RALGAPB (Rap-GAP domain-containing protein), Gallus gallus

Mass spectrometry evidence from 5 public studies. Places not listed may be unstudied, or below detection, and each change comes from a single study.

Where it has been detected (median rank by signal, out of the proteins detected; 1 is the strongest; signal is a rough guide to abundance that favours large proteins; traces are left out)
- midbrain [rank 3000 of 5800 (1 study)]
- bursa of Fabricius (Gallus gallus with Reticuloendotheliosis virus) [rank 3300 of 5600 (1 study)]
- DT40 cells [rank 3500 of 6100 (1 study)]
- brain [rank 3700 of 6300 (1 study)]
- chondrogenic micromass culture [rank 3800 of 5900 (1 study)]